Q8SD23 (PHIKZ139) in Pseudomonas phage phiKZ

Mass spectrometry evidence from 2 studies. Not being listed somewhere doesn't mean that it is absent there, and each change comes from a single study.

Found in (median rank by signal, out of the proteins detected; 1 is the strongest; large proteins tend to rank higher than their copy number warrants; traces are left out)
  cultured cells (Pseudomonas aeruginosa with Pseudomonas phage phiKZ): #660 of 3000 (2 studies, 160 to 1200)
  cultured cells: #1700 of 3300 (1 study)

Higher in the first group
  phiKZ infection (5 min) vs uninfected, without Juk [Pseudomonas aeruginosa cells grown in culture]: 2.6× (n=3)